## Salmo salar 60S ribosomal protein L38 (rpl38)

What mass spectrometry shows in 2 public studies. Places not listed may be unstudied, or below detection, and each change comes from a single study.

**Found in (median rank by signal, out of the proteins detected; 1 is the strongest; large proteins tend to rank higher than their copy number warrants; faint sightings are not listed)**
• pituitary gland | no. 560 of 9400 (1 study)
• skin mucus | no. 380 of 860 (1 study)
• telencephalon | no. 1400 of 9700 (1 study)
• medulla oblongata | no. 1700 of 9100 (1 study)
• optic tectum | no. 2000 of 9400 (1 study)
• cerebellum | no. 2900 of 9300 (1 study)